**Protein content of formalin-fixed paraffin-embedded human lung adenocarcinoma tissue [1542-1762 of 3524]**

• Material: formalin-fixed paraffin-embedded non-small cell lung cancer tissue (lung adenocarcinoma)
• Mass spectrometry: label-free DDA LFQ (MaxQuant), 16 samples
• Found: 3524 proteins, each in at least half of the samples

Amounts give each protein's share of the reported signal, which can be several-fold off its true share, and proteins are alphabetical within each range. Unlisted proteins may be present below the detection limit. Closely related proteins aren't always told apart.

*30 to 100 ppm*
ABHD11; ACAD9; ACOT13; ACSL5; ACY1; ADPRS; ADSS2; AFG3L2; AFM; ALDH16A1; ANPEP; AP1M1; APOC3; APPL1.
ARF6; ARFGAP1; ARHGEF1; ARRB1; ATP13A1; ATP2A3; ATP5PF; ATP6V0D1; ATP6V1C1; BAG6; BCLAF1; BOLA2; BPGM; BSG.
BST2; BZW2; C7; CAB39; CAPS; CARHSP1; CARS1; CCDC6; CD2AP; CDK5RAP3; CHD2; CHTOP; CMBL; COPS3.
COPS4; COPZ1; COX7A2; CPPED1; CPSF7; CRYAB; CTSA; CUL3; CUTA; CYBA; CZIB; DAZAP1; DDRGK1; DDX23.
DDX42; DFFA; DHRS7; DNPH1; DPT; DTYMK; ECPAS; EDC4; EFEMP1; EIF1AX/EIF1AY; EIF3J; EIF3K; EPCAM; FAF2.
FAH; FAM83H; FHL1; FKBP11; FKBP15; FKBP5; FKBP9; FMNL1; GBP2; GET3; GGCT; GGH; GGT5; GLRX.
GLUL; GMDS; GNAQ; GNS; GPS1; GPX3; GSTT1; HACD3; HDHD5; HEBP2; HECTD1; HLA-DPA1; HMOX2; IGHV3-72.
IGKV4-1; IGLV3-19; IGLV3-25/IGLV3-27; IL4I1; IMPA1; ISOC2; IST1; ITPA; KRT13; LAMA4; LBR; LEMD2; LGALS9; LIMS1.
LYN; LYPLA2; MAGOHB; MAN2B1; MAOB; MAP1S; MARCKSL1; MAT2B; MCU; ME1; MESD; MGST3; MRC1; MTAP.
NCF2; NDUFA10; NDUFA5; NDUFAB1; NDUFV1; NHERF2; NIBAN1; NME3; NT5C2; NUP155; NUP210; OCIAD2; OSBP; OXCT1.
PABPC4; PARP4; PBXIP1; PC; PDLIM2; PDLIM3; PEPD; PFAS; PFDN2; PFN2; PGAM5; PGM3; PITPNA; PITPNB.
PKP3; PLEK; PLEKHO2; PLPBP; PLS1; PMM2; PMPCA; PNN; POLR2H; PPCS; PPM1G; PPP2R2A; PRMT5; PSMD10.
PTPN1; QSOX1; RAB21; RAB27A; RAB3GAP2; RAD23A; RANBP2; RCN2; RELA; RIGI; RMDN3; RPA2; RPL38; RPRD1B.
RPS10; RSL1D1; RTCA; RTN3; SAMM50; SCCPDH; SEPHS1; SLC25A10; SLC34A2; SLIRP; SMAP; SNRPB2; SON; SORBS1.
STX4; SUGT1; SUMF2; SYNGR2; SYPL1; TACSTD2; TBL2; TCOF1; TINAGL1; TM9SF1; TMEM205; TMEM63A; TMT1A; TPM1.
TSFM; TSNAX; TUBA1C; TXNDC12; UBAP2L; UFC1; USP9X; VAPB; XRN2; YBX3; ZC3HAV1.